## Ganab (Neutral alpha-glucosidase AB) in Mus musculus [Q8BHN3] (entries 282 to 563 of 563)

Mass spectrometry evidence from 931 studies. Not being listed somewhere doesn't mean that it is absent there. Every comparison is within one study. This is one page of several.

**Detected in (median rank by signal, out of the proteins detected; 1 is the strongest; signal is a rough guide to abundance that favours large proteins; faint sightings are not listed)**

• mast cells	rank 920 of 6600 (1 study)
• aortic root	rank 560 of 2400 (1 study)
• medial prefrontal cortex	rank 560 of 2400 (1 study)
• primary hepatocytes	rank 820 of 4900 (2 studies, 380 to 1200)
• skin	rank 600 of 2600 (4 studies, 330 to 900)
• hippocampus	rank 760 of 4100 (44 studies, middle half 600 to 960)
• blood myeloid cells	rank 920 of 6000 (1 study)
• mammary xenograft tumor (Homo sapiens with Mus musculus)	rank 1100 of 8100 (1 study)
• corpus callosum	rank 860 of 5100 (2 studies, 450 to 1300)
• C2C12 myotubes	rank 730 of 3700 (4 studies, 490 to 1200)
• bone marrow-derived macrophages (Mus musculus with Mycobacterium avium)	rank 560 of 2100 (1 study)
• rectus femoris muscle	rank 630 of 2700 (1 study)
• colonic mucus	rank 490 of 1500 (1 study)
• right atrium	rank 930 of 5500 (2 studies, 760 to 1100)
• bone marrow	rank 650 of 2600 (5 studies, 340 to 730)
• striatum	rank 890 of 4900 (10 studies, middle half 660 to 1300)
• heart infarct border zone	rank 690 of 2900 (1 study)
• cerebrospinal fluid	rank 490 of 1500 (6 studies, 300 to 630)
• brainstem	rank 910 of 5000 (2 studies, 680 to 1100)
• immortalized macrophages	rank 570 of 1900 (1 study)
• intestinal dendritic cells	rank 320 of 580 (1 study)
• abscess interface (Mus musculus with Staphylococcus aureus)	rank 640 of 2200 (1 study)
• kidney glomerulus	rank 1300 of 8800 (1 study)
• left atrium	rank 1000 of 5300 (2 studies, 810 to 1200)
• cone photoreceptors	rank 460 of 1100 (1 study)
• cerebral cortex	rank 940 of 4500 (15 studies, middle half 610 to 1100)
• cerebellum	rank 840 of 3600 (11 studies, middle half 630 to 1200)
• back skin dermis	rank 610 of 1900 (1 study)
• lens fiber cells	rank 680 of 2300 (1 study)
• 4-cell embryo	rank 580 of 1700 (4 studies, 420 to 750)
• ascites	rank 540 of 1500 (2 studies, 460 to 620)
• RAW264.7 cells (Mus musculus with Streptococcus suis)	rank 770 of 2800 (1 study)
• RIL-175 cells	rank 640 of 1900 (1 study)
• fetal liver HSPCs	rank 930 of 3800 (1 study)
• ear dermis	rank 670 of 2000 (1 study)
• tendon	rank 910 of 3600 (1 study)
• intestinal crypt (Paneth cell-enriched)	rank 480 of 1000 (1 study)
• spinal cord	rank 870 of 3300 (5 studies, 670 to 1500)
• Hepa 1-6 cells	rank 1200 of 6100 (2 studies, 540 to 1900)
• hypothalamus	rank 970 of 3900 (9 studies, middle half 790 to 1100)
• small mesenteric artery	rank 510 of 1100 (1 study)
• heart left ventricle	rank 1000 of 4200 (5 studies, 800 to 1600)
• cortex	rank 920 of 3400 (4 studies, 510 to 1100)
• soleus muscle	rank 1100 of 4500 (6 studies, 540 to 1700)
• mammary tumor cells	rank 850 of 2800 (2 studies, 330 to 1400)
• synovial fluid	rank 720 of 2000 (1 study)
• kidney cortex	rank 680 of 1700 (2 studies, 550 to 800)
• hematopoietic stem cells	rank 640 of 1500 (3 studies, 410 to 680)
• intestinal villus	rank 540 of 1000 (1 study)
• blood plasma	rank 520 of 900 (8 studies, middle half 460 to 580)
• heart endothelial cells	rank 500 of 820 (1 study)
• cardiomyocytes	rank 1100 of 3900 (2 studies, 850 to 1400)
• skeletal muscle endothelial cells	rank 520 of 810 (1 study)
• blood serum	rank 560 of 950 (2 studies, 550 to 570)
• heart	rank 1100 of 3800 (30 studies, middle half 930 to 1500)
• skeletal muscle fibers	rank 750 of 1700 (2 studies, 670 to 820)
• Pfa1 cells	rank 1200 of 4100 (1 study)
• Pfa1 embryonic fibroblasts	rank 820 of 1900 (1 study)
• frontal cortex	rank 1400 of 5400 (2 studies, 1100 to 1700)
• kidney abscess (Mus musculus with Staphylococcus aureus)	rank 870 of 2100 (1 study)
• pancreatic ductal adenocarcinoma xenograft (Homo sapiens with Mus musculus)	rank 1000 of 2800 (1 study)
• 8-cell embryo	rank 850 of 1900 (4 studies, 700 to 1300)
• urine	rank 900 of 2000 (1 study)
• left ventricle	rank 1400 of 4800 (5 studies, 1300 to 1800)
• nucleus accumbens	rank 860 of 1700 (4 studies, 820 to 1100)
• E0771 cells	rank 1600 of 6000 (1 study)
• skeletal muscle	rank 1300 of 3600 (13 studies, middle half 1000 to 1500)
• muscle	rank 1300 of 3500 (2 studies, 930 to 1700)
• medial forebrain bundle	rank 860 of 1500 (1 study)
• right ventricle	rank 1600 of 4900 (3 studies, 1200 to 1800)
• caudate putamen	rank 880 of 1500 (1 study)
• triceps brachii muscle	rank 1000 of 2000 (1 study)
• morula	rank 1500 of 4300 (2 studies, 1500 to 1600)
• motor cortex	rank 1100 of 2100 (1 study)
• tibialis anterior muscle	rank 1200 of 2400 (2 studies, 1100 to 1200)
• ventral mesencephalon	rank 910 of 1500 (1 study)
• renal proximal tubule cells	rank 1200 of 2000 (1 study)
• reticulocytes	rank 1200 of 2000 (1 study)
• hippocampal graft (Homo sapiens with Mus musculus)	rank 2500 of 7600 (1 study)
• dentate gyrus	rank 1800 of 3800 (2 studies, 390 to 3200)
• quadriceps muscle	rank 1700 of 3100 (3 studies, 940 to 2000)
• gastrocnemius muscle	rank 1900 of 3800 (4 studies, 1100 to 2100)
• peripheral nerve	rank 2000 of 2900 (1 study)
• alveolar macrophages	rank 2700 of 4000 (1 study)

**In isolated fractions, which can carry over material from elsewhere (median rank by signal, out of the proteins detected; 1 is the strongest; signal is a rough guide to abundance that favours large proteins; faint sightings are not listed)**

• small intestinal epithelial cells, membranes	rank 35 of 6400 (1 study)
• cancer-associated fibroblasts, culture medium	rank 34 of 3400 (1 study)
• mesothelial cells, membranes	rank 55 of 6000 (1 study)
• embryonic fibroblasts, membranes	rank 45 of 3700 (1 study)
• placenta, extracellular vesicles	rank 31 of 1200 (1 study)
• lung, extracellular vesicles	rank 48 of 2600 (1 study)
• hepatic stellate cells, membranes	rank 64 of 3900 (1 study)
• J774 macrophages, light membranes	rank 58 of 3100 (1 study)
• bone marrow, membranes	rank 98 of 8500 (1 study)
• primary myoblasts, cytoplasm	rank 74 of 3800 (1 study)
• adipocytes, extracellular vesicles	rank 64 of 1800 (1 study)
• 8661 pancreatic cancer cells, culture medium	rank 99 of 2600 (1 study)
• tail tendon, soluble fraction	rank 120 of 2600 (1 study)
• primary hepatocytes, insoluble fraction	rank 110 of 2200 (1 study)
• GT1-7 cells, mitochondria	rank 140 of 3400 (1 study)
• primary hepatocytes, culture medium	rank 130 of 2900 (1 study)
• pancreatic cancer cell lines, culture medium	rank 72 of 650 (1 study)
• 9091 pancreatic cancer cells, culture medium	rank 150 of 2700 (1 study)
• small intestine, extracellular vesicles	rank 88 of 900 (1 study)
• pancreas, soluble fraction	rank 190 of 4000 (1 study)
• brain, membranes	rank 190 of 3700 (4 studies, 140 to 680)
• hepatic stellate cells, cytosol	rank 170 of 3100 (1 study)
• liver, cytoplasm	rank 260 of 6600 (1 study)
• kidney, integral membranes	rank 130 of 1700 (1 study)
• retina outer nuclear layer, outer nuclear layer	rank 180 of 3200 (1 study)
• brain endothelial cells, culture medium	rank 140 of 2000 (1 study)
• retina, membranes	rank 220 of 4200 (1 study)
• embryonic fibroblasts, culture medium	rank 160 of 2300 (2 studies, 130 to 200)
• small intestinal epithelial cells, cytosol	rank 250 of 4900 (1 study)
• splenic dendritic cells, intracellular compartment	rank 140 of 1500 (1 study)
• bone marrow c-Kit+ cells, culture medium	rank 120 of 1000 (1 study)
• bone marrow-derived dendritic cells, phagosomes	rank 180 of 2300 (1 study)
• SCLC cells, extracellular vesicles	rank 190 of 2300 (1 study)
• pancreatic cancer cells, culture medium	rank 210 of 2800 (1 study)
• intestinal organoids, mitochondria	rank 210 of 2700 (1 study)
• brown adipocytes, mitochondria	rank 230 of 3200 (1 study)
• primary neurons, culture medium	rank 89 of 450 (2 studies, 73 to 100)
• cortical cultures, culture medium (Mus musculus with Human alphaherpesvirus 1)	rank 210 of 2600 (1 study)
• Neuro-2a cells, soluble fraction	rank 160 of 1300 (1 study)
• MIN6 cells, culture medium	rank 150 of 1100 (1 study)
• reprogrammed hepatocytes, culture medium	rank 190 of 1700 (1 study)
• brain, nucleus	rank 270 of 3100 (1 study)
• cortical neurons, membranes	rank 210 of 1900 (1 study)
• 3T3-J2 fibroblasts, culture medium	rank 160 of 1100 (1 study)
• kidney, extracted fraction	rank 240 of 2300 (1 study)
• Engelbreth-Holm-Swarm sarcoma, extracellular matrix	rank 210 of 1600 (1 study)
• cortical cultures, culture medium	rank 260 of 2500 (1 study)
• Renca cells, extracellular vesicles	rank 150 of 840 (1 study)
• Tm1 cells, culture medium	rank 160 of 940 (1 study)
• testis, 80S ribosomes	rank 200 of 1300 (1 study)
• brown adipose tissue, mitochondria	rank 290 of 2700 (2 studies, 250 to 330)
• bone marrow-derived macrophages, phagosomes	rank 260 of 2100 (1 study)
• retina photoreceptor segments, photoreceptor segments	rank 310 of 3000 (1 study)
• embryonic stem cells, nucleus	rank 360 of 4200 (1 study)
• gonadal white adipocytes, culture medium	rank 470 of 6900 (1 study)
• iKras PDAC cells, OOPS organic phase	rank 300 of 2600 (1 study)
• Melan-a cells, culture medium	rank 170 of 850 (1 study)
• C2C12 cells, cytoplasm	rank 490 of 6900 (1 study)
• M1 myeloid leukemia cells, cell surface	rank 190 of 990 (1 study)
• dental epithelium, cytoplasm	rank 170 of 790 (1 study)
• embryonic stem cells, cytosol	rank 360 of 3300 (1 study)
• MH-S cells, extracellular vesicles	rank 420 of 4300 (1 study)
• induced regulatory T cells, cell surface	rank 320 of 2400 (1 study)
• brain, extracellular vesicles	rank 280 of 1700 (4 studies, 87 to 720)
• brain, synaptic vesicles	rank 380 of 3100 (1 study)
• MIN6 cells, extracellular vesicles	rank 230 of 1100 (1 study)
• frontal cortex, synaptosomes	rank 390 of 3000 (1 study)
• bone marrow-derived macrophages, culture medium	rank 250 of 1200 (1 study)
• liver, mitochondria	rank 310 of 1800 (6 studies, 210 to 420)
• TKE2 cells, extracellular vesicles	rank 250 of 1200 (1 study)
• E0771 LM2 cells, plasma membrane	rank 430 of 3300 (1 study)
• cerebral cortex, synaptoneurosomes	rank 560 of 5500 (2 studies, 480 to 630)
• hippocampus, synaptosomes	rank 530 of 4800 (5 studies, 450 to 1100)
• GT1-7 cells, light organelle pellet	rank 460 of 3500 (1 study)
• liver, post-nuclear supernatant	rank 480 of 3800 (1 study)
• urinary bladder, integral membranes	rank 340 of 1800 (1 study)
• dental epithelium, nucleus	rank 370 of 2000 (1 study)
• kidney tubular epithelial cells, mitochondria	rank 310 of 1400 (1 study)
• lung, integral membranes	rank 390 of 2200 (1 study)
• dermal microvascular endothelial cells, extracellular vesicles	rank 490 of 3300 (1 study)
• iKras PDAC cells, RNA-bound proteins (OOPS interface)	rank 400 of 2200 (1 study)
• cerebral cortex, synaptosomes	rank 700 of 6400 (2 studies, 470 to 920)
• hippocampus, FACS-sorted mossy fiber synaptosomes	rank 430 of 2400 (1 study)
• lung, soluble fraction	rank 400 of 1900 (1 study)
• embryonic stem cells, cell surface	rank 290 of 1000 (1 study)
• forebrain, integral membranes	rank 400 of 1900 (1 study)
• liver, extracellular vesicles	rank 370 of 1400 (1 study)
• mesothelial cells, cytosol	rank 660 of 4200 (1 study)
• hippocampus, P2 membrane fraction	rank 550 of 2900 (1 study)
• astrocytes, culture medium	rank 610 of 3400 (1 study)
• cortical neuron soma, soma	rank 800 of 5800 (1 study)
• brain and spinal cord, myelin	rank 710 of 4400 (1 study)
• bone marrow neutrophils, neutrophil extracellular traps (Mus musculus with SFTS virus)	rank 700 of 4200 (1 study)
• synaptosomes	rank 620 of 3000 (1 study)
• lung, nuclear extract	rank 970 of 7400 (1 study)
• liver, nucleus	rank 600 of 2800 (1 study)
• striatum, synaptic membranes	rank 620 of 3000 (1 study)
• heart, membranes	rank 700 of 3800 (2 studies, 650 to 760)
• liver, membranes	rank 690 of 3500 (1 study)
• cerebral cortex, cytosol	rank 1100 of 8200 (1 study)
• liver, nuclear extract	rank 980 of 6500 (1 study)
• hippocampus, cytosol	rank 1100 of 7800 (1 study)
• brain, synaptoneurosomes	rank 820 of 4300 (1 study)
• inferior colliculus, synaptosome-enriched P2 fraction	rank 910 of 4700 (1 study)
• bone marrow neutrophils, neutrophil extracellular traps	rank 920 of 4600 (1 study)
• stem cells, chromatin	rank 890 of 4300 (1 study)
• prefrontal cortex, synaptic membranes	rank 840 of 3100 (1 study)
• striatum, synaptosomes	rank 1400 of 7800 (1 study)
• gastrocnemius muscle, soluble fraction	rank 1000 of 4300 (1 study)
• brain, mitochondria	rank 890 of 3100 (1 study)
• T-cell blasts, exosomes	rank 930 of 3100 (1 study)
• heart left ventricle, soluble fraction	rank 1000 of 3800 (1 study)
• spinal cord, insoluble fraction	rank 1100 of 3800 (1 study)
• kidney, nuclear extract	rank 1600 of 7200 (1 study)
• brain endothelial cells, extracellular vesicles	rank 1400 of 4900 (1 study)
• bone marrow, cytoplasm	rank 1900 of 7300 (1 study)

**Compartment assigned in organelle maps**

• endoplasmic reticulum	primary neurons

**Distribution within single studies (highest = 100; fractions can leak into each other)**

• metaphase II oocytes 100, germinal vesicle oocytes 90, 1-cell embryo 90, 2-cell embryo 61, down to morula 6
• right atrium 100, left atrium 85, right ventricle 51, left ventricle 39
• liver 100, kidney 65, brain 47
• MII oocytes 100, late 1-cell embryo 79, late 2-cell embryo 66, 4-cell embryo 62, down to morula 30
• tendon 100, muscle-tendon junction 18, skeletal muscle 11
• subcutaneous white adipose tissue 100, gonadal adipose tissue 99, large intestine 94, kidney 64, down to skeletal muscle 20
• fractions of 4T1 cells: motile vesicles 100, 2800 g pellet 20, blebbisomes 19, large extracellular vesicles 8, down to small extracellular vesicles 2

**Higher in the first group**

• conditioned medium of lethally irradiated mouse 3T3-J2 fibroblast feeder cells | low-quality vs standard-quality feeder layer, medium at 6 h | 1.7× (n=3)
• conditioned medium of lethally irradiated mouse 3T3-J2 fibroblast feeder cells | low-quality vs standard-quality feeder layer, medium at 16 h | 1.9× (n=3)
• aorta of Ldlr-deficient mice | high-fat diet vs regular chow diet, 6 months | 1.9× (n=4)
• myelin purified from brains of mice | Fa2h knockout vs wild type, at 13 months of age | 1.4× (n=3)
• crude mitochondrial fraction from brown adipose tissue of adult mice | cold (6 °C) for 7 days vs thermoneutrality (30 °C) | 2.1× (n=3)
• conditioned serum-free medium of differentiated C2C12 myotubes | AICAR (0.5 mM, 6 h) vs untreated | 3.1× (n=5)
• primary cortico-hippocampal neurons from Atg16l1flox:CAG-CreTmx mice cultured in vitro | Atg16l1 knockout (tamoxifen) vs wild type (ethanol) | 1.5× (n=3)
• mouse embryonic fibroblasts and early iPSC colonies during reprogramming with Yamanaka factors | CYLD-deficient vs wild-type, day 3 of reprogramming | 1.6× (n=3)
• conditioned Opti-MEM medium (secretome) of doxycycline-induced Cas9 mouse embryonic fibroblasts | Dmxl1 and Dmxl2 double knockout vs control sgRNA | 2.9× (n=5)
• mouse embryonic stem cell-derived gastruloids | 96 h vs 0 h | 1.6× (n=3)
• mouse embryonic stem cell-derived gastruloids | 120 h vs 0 h | 1.7× (n=3)
• heart tissue of mice | heterozygous Chchd10 mutant knock-in vs wild type | 1.9× (n=4)
• kidney of 21-month-old male C57BL/6J mice | young plasma sEV injection vs PBS injection | 1.6× (n=4)
• mitochondria isolated from liver of adult C3H/HeJ mice | DEN-induced tumor vs saline-treated liver | 1.8× (n=8)
• mitochondria isolated from liver of adult C3H/HeJ mice | DEN-induced tumor vs nontumor tissue of DEN-treated mice | 1.7× (n=9)
• peptidisc membrane protein library from liver of mice | high-fat diet with ethanol in drinking water vs untreated | 9.1× (n=3)
• cytoplasmic fraction of livers from 3-month-old C57BL/6 mice | hepatocyte-specific Atg7 knockout vs control | 2.1×
• cytoplasmic fraction of livers from 3-month-old C57BL/6 mice | hepatocyte Atg7 knockout with p62 S351A vs control | 1.8×
• cytoplasmic fraction of livers from 3-month-old C57BL/6 mice | hepatocyte Atg7 knockout with p62 T352A vs control | 1.9×
• cultured primary mouse mast cells | IgE, IL-4 and IL-33 vs untreated | 1.7× (n=4)
• oocytes isolated from mouse ovaries | postnatal day 15 vs day 10 | 2.2× (n=6)
• islets of Langerhans from young adult mice | beta-cell Atg7 knockout vs littermate control | 2× (n=3)
• primary hepatocytes isolated from liver of adult male C57BL/6NTac mice and 2D-cultured vs liver of adult male C57BL/6NTac mice | 24 h 2D culture of primary hepatocytes vs whole liver | 2.2× (n=8)
• sorted blood reticulocytes of mice | Maea conditional knockout (Vav1-Cre) vs wild type | 1.5× (n=2)
• tear fluid of C57BL/6 mice | female vs male, in aged mice | 2.3× (n=9)

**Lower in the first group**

• mouse oocytes and preimplantation embryos | 8-cell embryo vs 4-cell embryo | 1.7× (n=3)
• secreted proteins in concentrated culture supernatant of mouse 9091 pancreatic cancer cells | trametinib plus nintedanib (3 days) vs untreated | 3.1× (n=3)
• secreted proteins in concentrated culture supernatant of mouse 9091 pancreatic cancer cells | trametinib plus nintedanib (7 days) vs untreated | 1.8× (n=3)
• adipocyte-derived extracellular vesicles from epididymal white adipose tissue of male C57BL/6J mice, isolated by size-exclusion chromatography | obese vs lean mice, SEC-isolated AdEVs | 1.9× (n=4)
• blastocysts from C57BL/6J female x PWK/PhJ male mice, cultured in vitro from 8-cell embryos vs full-grown oocytes of C57BL/6J female mice | blastocyst vs full-grown oocyte | 2× (n=2)
• mouse C2C12 myoblast cells | Psme3 siRNA vs control luciferase siRNA | 2.4× (n=2)
• cytoplasmic fraction of mouse C2C12 myoblast cells | Psme3 siRNA vs control luciferase siRNA | 2× (n=3)
• liver of mice | liver-specific Lonp1 knockout vs wild type | 2× (n=3)
• mouse NIH-3T3 fibroblasts | valinomycin vs vehicle | 1.6× (n=3)
• conditioned medium of cultured pancreatic cancer cells derived from KPCP mouse tumors | BB94 vs DMSO | 1.7× (n=3)
• tears of adult female mice | corneal abrasion (18 h) vs basal, in Pax6+/+ mice | 1.5× (n=5)
• 24 h urine collections from adult LRP2(fl/fl);apoE-Cre mice | proximal tubule megalin deletion vs Cre-negative control, before cardiac arrest and CPR | 3.6× (n=2)
• visceral white adipose tissue of adult male C57BL/6 mice | high-fat diet vs control diet | 1.6× (n=6)

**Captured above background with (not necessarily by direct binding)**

• streptavidin pull-downs of biotinylated proteins from BV-2 mouse microglia expressing TurboID alone vs streptavidin pull-downs of biotinylated proteins from untransduced BV-2 mouse microglia | TurboID-expressing cells vs untransduced cells, both with biotin and PBS | 7.1× (n=3)
• affinity pull-downs from cultured mouse cells | wild-type bait pull-down vs control pull-down | 3.8× (n=3)
• EU-RNA click-chemistry pull-downs from mouse embryonic stem cells | EU-labelled vs no-EU control, 0 h of NANOG degradation | 3.3× (n=3)
• pull-downs from nucleoplasmic fractions of livers of wild-type mice vs pull-downs from pooled nucleoplasmic and nucleolar fractions of livers of wild-type mice | BMAL1 pull-down vs IgG, nucleoplasmic fraction at ZT20 | 3.2× (n=4)
• chromatin immunoprecipitates from formaldehyde-crosslinked lung of C57BL/6N mice | BMAL1 pull-down vs IgG control, ZT4 | quantified only in BMAL1 ZT4 (n=3)
• chromatin immunoprecipitates from formaldehyde-crosslinked lung of C57BL/6N mice | CLOCK pull-down vs IgG control, ZT4 | quantified only in CLOCK ZT4 (n=3)
• streptavidin pull-downs from mouse MuTuDC dendritic cells expressing TurboID-IRAP | biotin added vs no biotin, after yeast cell uptake | quantified only in with biotin (n=4)
• streptavidin pull-downs from mouse N2a cells stably expressing myc-APEX2-CCNF | APEX2-CCNF biotinylation with biotin-phenol vs without biotin-phenol | 18× (n=3)
• sciatic nerve axoplasm of mice, pulled down with biotinylated RNA | B2 SINE 5' fragment RNA pull-down vs biotin-only pull-down | 3.1× (n=3)
• sciatic nerve axoplasm of mice, pulled down with biotinylated RNA | B2 SINE 3' fragment RNA pull-down vs biotin-only pull-down | 2.5× (n=3)

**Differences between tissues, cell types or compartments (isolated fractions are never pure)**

• extracellular vesicles from mouse 4T1 breast cancer cells | MoVes vs small EVs | 48× higher (n=3)
• extracellular vesicles from mouse 4T1 breast cancer cells | MoVes vs large EVs | 10× higher (n=3)
• Mus musculus brain | pericentric heterochromatin vs whole nuclei, brain | 180× lower (n=3)
• Mus musculus | brain capillary fraction vs whole brain lysate | 1.8× higher (n=4)
• Mus musculus | isolated brain endothelial cells vs full brain tissue | 2.3× higher (n=4)
• Mus musculus | secretory progenitors and deep crypt secretory cells vs stem cells | 1.6× higher (n=3)
• Mus musculus | cTECs vs mTECs | 1.3× lower (n=3)
• FACS-sorted cells from mouse embryonic stem cell-derived gastruloids | RFP-positive vs reporter-negative cells | 1.5× higher (n=3)
• Mus musculus | kidney vs brain | 1.4× higher (n=2)
• Mus musculus nuclear extract | kidney vs liver, ZT4 | 1.9× lower (n=3)
• heart tissue of mice | left atrium vs left ventricle | 2.1× higher (n=3)
• Mus musculus | liver vs brain | 2.1× higher (n=2)
• Mus musculus liver | pericentric heterochromatin vs whole nuclei, liver | quantified only in liver nuclei (n=3)
• Mus musculus | liver vs brain | 1.4× higher (n=2)
• Mus musculus nuclear extract | lung vs liver, ZT7 | 1.9× higher (n=3)
• Mus musculus | sorted mast cells vs total peritoneal exudate cells | 1.9× higher (n=6)
• Mus musculus | podocytes vs endothelial cells | 1.7× higher (n=5)
• Mus musculus | outer nuclear layer vs photoreceptor segments, in control mice | 1.6× higher (n=6)
• heart tissue of mice | right atrium vs right ventricle | 1.9× higher (n=3)
• Mus musculus | epithelial cell-enriched fraction vs whole jejunum tissue | 1.5× higher (n=9)
• Mus musculus T-cell blasts | TIS vs parental cell lysate | 7.5× lower (n=3)
• Mus musculus T-cell blasts | exosomes vs parental cell lysate | 2.2× lower (n=3)
• Mus musculus T-cell blasts | TIS vs parental cell lysate | 2.8× lower (n=3)
• Mus musculus T-cell blasts | exosomes vs parental cell lysate | 4.3× lower (n=3)
• soleus muscle of mice, dissected into parts | tendon vs central muscle | 6.6× higher (n=4)
• soleus muscle of mice, dissected into parts | tendon vs muscle-tendon junction | 5.5× higher (n=4)